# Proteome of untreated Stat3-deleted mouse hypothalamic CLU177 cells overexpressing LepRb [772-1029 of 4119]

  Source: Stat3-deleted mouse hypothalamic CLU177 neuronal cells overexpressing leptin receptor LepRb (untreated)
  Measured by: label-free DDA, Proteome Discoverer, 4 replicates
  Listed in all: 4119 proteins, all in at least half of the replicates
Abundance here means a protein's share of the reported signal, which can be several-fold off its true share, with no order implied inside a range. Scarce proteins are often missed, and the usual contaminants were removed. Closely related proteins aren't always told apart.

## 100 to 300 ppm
  Acadvl Very long-chain specific acyl-CoA dehydrogenase, mitochondrial
  Acat1 Acetyl-CoA acetyltransferase, mitochondrial
  Adh5 Alcohol dehydrogenase class-3
  Adprs ADP-ribosylhydrolase ARH3
  Adsl Adenylosuccinate lyase
  Afdn Afadin
  Aimp1 Aminoacyl tRNA synthase complex-interacting multifunctional protein 1
  Aip AH receptor-interacting protein
  Akap8 A-kinase anchor protein 8
  Alad Delta-aminolevulinic acid dehydratase
  Anxa11 Annexin A11
  Ap1b1 AP-1 complex subunit beta-1
  Ap2b1 AP-2 complex subunit beta
  Aprt Adenine phosphoribosyltransferase
  Arpc3 Actin-related protein 2/3 complex subunit 3
  Atxn2l Ataxin-2-like protein
  Bag3 BAG family molecular chaperone regulator 3
  Bcap31 B-cell receptor-associated protein 31
  Bcat1 Branched-chain-amino-acid aminotransferase, cytosolic
  Bgn Biglycan
  Blvra Biliverdin reductase A
  Bpnt2 Golgi-resident adenosine 3',5'-bisphosphate 3'-phosphatase
  Bsg Basigin
  Capg Macrophage-capping protein
  Capza1 F-actin-capping protein subunit alpha-1
  Casp8 Caspase-8
  Cbx5 Chromobox protein homolog 5
  Cdc5l Cell division cycle 5-like protein
  Cdv3 Protein CDV3
  Cebpz CCAAT/enhancer-binding protein zeta
  Chchd3 MICOS complex subunit Mic19
  Cherp Calcium homeostasis endoplasmic reticulum protein
  Col6A3_WT
  Colec12 Collectin-12
  Colgalt1 Procollagen galactosyltransferase 1
  Cops5 COP9 signalosome complex subunit 5
  Coro1b Coronin-1B
  Cox6c Cytochrome c oxidase subunit 6C
  Cpsf6 Cleavage and polyadenylation specificity factor subunit 6
  Crlf3 Cytokine receptor-like factor 3
  Csnk2b Casein kinase II subunit beta
  Ctsd Cathepsin D
  Cul1 Cullin-1
  Cul3 Cullin-3
  Cul4b Cullin-4B
  Cyfip1 Cytoplasmic FMR1-interacting protein 1
  Ddx18 ATP-dependent RNA helicase DDX18
  Dhfr Dihydrofolate reductase
  Dis3 Exosome complex exonuclease RRP44
  Dlst Dihydrolipoyllysine-residue succinyltransferase component of 2-oxoglutarate dehydrogenase complex, mitochondrial
  Dnajb11 DnaJ homolog subfamily B member 11
  Dnajc2 DnaJ homolog subfamily C member 2
  Dnajc7 DnaJ homolog subfamily C member 7
  Dnajc8 DnaJ homolog subfamily C member 8
  Dnpep Aspartyl aminopeptidase
  Drg1 Developmentally-regulated GTP-binding protein 1
  Drg2 Developmentally-regulated GTP-binding protein 2
  Dync1li1 Cytoplasmic dynein 1 light intermediate chain 1
  Efemp1 EGF-containing fibulin-like extracellular matrix protein 1
  Eif3k Eukaryotic translation initiation factor 3 subunit K
  Eif3m Eukaryotic translation initiation factor 3 subunit M
  Elob Elongin-B
  Eno3 Beta-enolase
  Epha2 Ephrin type-A receptor 2
  Erh Enhancer of rudimentary homolog
  Erp29 Endoplasmic reticulum resident protein 29
  Esyt1 Extended synaptotagmin-1
  Etfa Electron transfer flavoprotein subunit alpha, mitochondrial
  Etfb Electron transfer flavoprotein subunit beta
  Exosc5 Exosome complex component RRP46
  Farsa Phenylalanine--tRNA ligase alpha subunit
  Fen1 Flap endonuclease 1
  Fip1l1 Pre-mRNA 3'-end-processing factor FIP1
  Flii Protein flightless-1 homolog
  Flot2 Flotillin-2
  Fubp1 Far upstream element-binding protein 1
  Fxr1 RNA-binding protein FXR1
  Galk1 Galactokinase
  Gdi1 Rab GDP dissociation inhibitor alpha
  Gfpt1 Glutamine--fructose-6-phosphate aminotransferase [isomerizing] 1
  Gnas Guanine nucleotide-binding protein G(s) subunit alpha isoforms short
  Gnb1 Guanine nucleotide-binding protein G(I)/G(S)/G(T) subunit beta-1
  Gnb2 Guanine nucleotide-binding protein G(I)/G(S)/G(T) subunit beta-2
  Gnl3 Guanine nucleotide-binding protein-like 3
  Gpc4 Glypican-4
  Gpx8 Probable glutathione peroxidase 8
  Gsta4 Glutathione S-transferase A4
  H1-3 Histone H1.3
  H3-3a Histone H3.3
  Hcfc1 Host cell factor 1
  Hdgfl2 Hepatoma-derived growth factor-related protein 2
  Heatr3 HEAT repeat-containing protein 3
  Hmgn5 High mobility group nucleosome-binding domain-containing protein 5
  Hmox1 Heme oxygenase 1
  Hsd17b10 3-hydroxyacyl-CoA dehydrogenase type-2
  Hsd17b4 Peroxisomal multifunctional enzyme type 2
  Hspa14 Heat shock 70 kDa protein 14
  Hspa4l Heat shock 70 kDa protein 4L
  Hspg2 Basement membrane-specific heparan sulfate proteoglycan core protein
  Ide Insulin-degrading enzyme
  Ilk Scaffold protein ILK
  Impa1 Inositol monophosphatase 1
  Ipo4 Importin-4
  Ipo9 Importin-9
  Itga5 Integrin alpha-5
  Itgav Integrin alpha-V
  Itpa Inosine triphosphate pyrophosphatase
  Kif4 Chromosome-associated kinesin KIF4
  Kpna3 Importin subunit alpha-4
  Kpna4 Importin subunit alpha-3
  Krr1 KRR1 small subunit processome component homolog
  Larp1 La-related protein 1
  Larp4 La-related protein 4
  Lasp1 LIM and SH3 domain protein 1
  Lepr Leptin receptor
  Lig1 DNA ligase 1
  Lman1 Protein ERGIC-53
  Lman2 Vesicular integral-membrane protein VIP36
  Lrrc47 Leucine-rich repeat-containing protein 47
  Lrrfip1 Leucine-rich repeat flightless-interacting protein 1
  Lsm4 U6 snRNA-associated Sm-like protein LSm4
  Lta4h Leukotriene A-4 hydrolase
  Luc7l2 Putative RNA-binding protein Luc7-like 2
  Macroh2a1 Core histone macro-H2A.1
  Magohb Protein mago nashi homolog 2
  Memo1 Protein MEMO1
  Mki67 Proliferation marker protein Ki-67
  Mrpl46 Large ribosomal subunit protein mL46
  Msh6 DNA mismatch repair protein Msh6
  Mthfd2 Bifunctional methylenetetrahydrofolate dehydrogenase/cyclohydrolase, mitochondrial
  Mtrex Exosome RNA helicase MTR4
  Myef2 Myelin expression factor 2
  Myg1 MYG1 exonuclease
  Naa15 N-alpha-acetyltransferase 15, NatA auxiliary subunit
  Naa50 N-alpha-acetyltransferase 50
  Nab2 NGFI-A-binding protein 2
  Nampt Nicotinamide phosphoribosyltransferase
  Nans N-acetylneuraminate-9-phosphate synthase
  Nat10 RNA cytidine acetyltransferase
  Ncam1 Neural cell adhesion molecule 1
  Ndufa4 Cytochrome c oxidase subunit NDUFA4
  Nln Neurolysin, mitochondrial
  Nop2 28S rRNA (cytosine-C(5))-methyltransferase
  Npr3 Atrial natriuretic peptide receptor 3
  Nrdc Nardilysin
  Nsf Vesicle-fusing ATPase
  Nup155 Nuclear pore complex protein Nup155
  Nup37 Nucleoporin Nup37
  Nup50 Nuclear pore complex protein Nup50
  Nup93 Nuclear pore complex protein Nup93
  Nup98 Nuclear pore complex protein Nup98-Nup96
  Ogdh 2-oxoglutarate dehydrogenase complex component E1
  Ogfr Opioid growth factor receptor
  Pabpn1 Polyadenylate-binding protein 2
  Palld Palladin
  Parp1 Poly [ADP-ribose] polymerase 1
  Pdlim7 PDZ and LIM domain protein 7
  Pdxdc1 Pyridoxal-dependent decarboxylase domain-containing protein 1
  Pebp1 Phosphatidylethanolamine-binding protein 1
  Pitpnb Phosphatidylinositol transfer protein beta isoform
  Plaa Phospholipase A-2-activating protein
  Plod3 Multifunctional procollagen lysine hydroxylase and glycosyltransferase LH3
  Pnn Pinin
  Pnp Purine nucleoside phosphorylase
  Ppp1ca Serine/threonine-protein phosphatase PP1-alpha catalytic subunit
  Ppp5c Serine/threonine-protein phosphatase 5
  Prdx3 Thioredoxin-dependent peroxide reductase, mitochondrial
  Prkar1a cAMP-dependent protein kinase type I-alpha regulatory subunit
  Prmt5 Protein arginine N-methyltransferase 5
  Prpf40a Pre-mRNA-processing factor 40 homolog A
  Prps1 Ribose-phosphate pyrophosphokinase 1
  Prrc2a Protein PRRC2A
  Psma2 Proteasome subunit alpha type-2
  Psma4 Proteasome subunit alpha type-4
  Psmb2 Proteasome subunit beta type-2
  Psmb4 Proteasome subunit beta type-4
  Psmb7 Proteasome subunit beta type-7
  Psmd10 26S proteasome non-ATPase regulatory subunit 10
  Psmd8 26S proteasome non-ATPase regulatory subunit 8
  Psme2 Proteasome activator complex subunit 2
  Pspc1 Paraspeckle component 1
  Psph Phosphoserine phosphatase
  Ptms Parathymosin
  Ptpn11 Tyrosine-protein phosphatase non-receptor type 11
  Ptpn23 Tyrosine-protein phosphatase non-receptor type 23
  Pus7 Pseudouridylate synthase 7 homolog
  Pycr3 Pyrroline-5-carboxylate reductase 3
  Pygb Glycogen phosphorylase, brain form
  Qars1 Glutamine--tRNA ligase
  Rab14 Ras-related protein Rab-14
  Rab1a Ras-related protein Rab-1A
  Rai14 Ankycorbin
  Ranbp3 Ran-binding protein 3
  Rbbp4 Histone-binding protein RBBP4
  Rbm10 RNA-binding protein 10
  Rbm25 RNA-binding protein 25
  Rcc1 Regulator of chromosome condensation
  Rps28 Small ribosomal subunit protein eS28
  Rsu1 Ras suppressor protein 1
  Safb Scaffold attachment factor B1
  Sart1 U4/U6.U5 tri-snRNP-associated protein 1
  Sart3 Spliceosome associated factor 3, U4/U6 recycling protein
  Sbds Ribosome maturation protein SBDS
  Sdhb Succinate dehydrogenase [ubiquinone] iron-sulfur subunit, mitochondrial
  Sec13 Protein SEC13 homolog
  Sec23a Protein transport protein Sec23A
  Sf1 Splicing factor 1
  Sf3a3 Splicing factor 3A subunit 3
  Sh3kbp1 SH3 domain-containing kinase-binding protein 1
  Sh3pxd2a SH3 and PX domain-containing protein 2A
  Smarcc1 SWI/SNF complex subunit SMARCC1
  Smarcc2 SWI/SNF complex subunit SMARCC2
  Snrpa1 U2 small nuclear ribonucleoprotein A'
  Snrpd1 Small nuclear ribonucleoprotein Sm D1
  Snrpe Small nuclear ribonucleoprotein E
  Snw1 SNW domain-containing protein 1
  Snx1 Sorting nexin-1
  Snx2 Sorting nexin-2
  Snx3 Sorting nexin-3
  Snx9 Sorting nexin-9
  Spr Sepiapterin reductase
  Sqle Squalene monooxygenase
  Srrm1 Serine/arginine repetitive matrix protein 1
  Srsf5 Serine/arginine-rich splicing factor 5
  Srsf6 Serine/arginine-rich splicing factor 6
  Ssr1 Translocon-associated protein subunit alpha
  Ssr4 Translocon-associated protein subunit delta
  Stmn1 Stathmin
  Sub1 Activated RNA polymerase II transcriptional coactivator p15
  Supt5h Transcription elongation factor SPT5
  Tbc1d15 TBC1 domain family member 15
  Tes Testin
  Tmem43 Transmembrane protein 43
  Tmod3 Tropomodulin-3
  Tmx3 Protein disulfide-isomerase TMX3
  Tnks1bp1 182 kDa tankyrase-1-binding protein
  Tomm34 Mitochondrial import receptor subunit TOM34
  Tpd52l2 Tumor protein D54
  Tpx2 Targeting protein for Xklp2
  Tra2b Transformer-2 protein homolog beta
  Tubb4b Tubulin beta-4B chain
  Txndc5 Thioredoxin domain-containing protein 5
  Uba6 Ubiquitin-like modifier-activating enzyme 6
  Ube2d3 Ubiquitin-conjugating enzyme E2 D3
  Ube2m NEDD8-conjugating enzyme Ubc12
  Ube2z Ubiquitin-conjugating enzyme E2 Z
  Ubtf Nucleolar transcription factor 1
  Uchl5 Ubiquitin carboxyl-terminal hydrolase isozyme L5
  Uqcrc1 Cytochrome b-c1 complex subunit 1, mitochondrial
  Uqcrc2 Cytochrome b-c1 complex subunit 2, mitochondrial
  Usp4 Ubiquitin carboxyl-terminal hydrolase 4
  Vasp Vasodilator-stimulated phosphoprotein
  Vbp1 Prefoldin subunit 3
  Vdac3 Non-selective voltage-gated ion channel VDAC3
  Wars1 Tryptophan--tRNA ligase, cytoplasmic
  Wdr12 Ribosome biogenesis protein WDR12
  Xab2 Pre-mRNA-splicing factor SYF1
  Xpo5 Exportin-5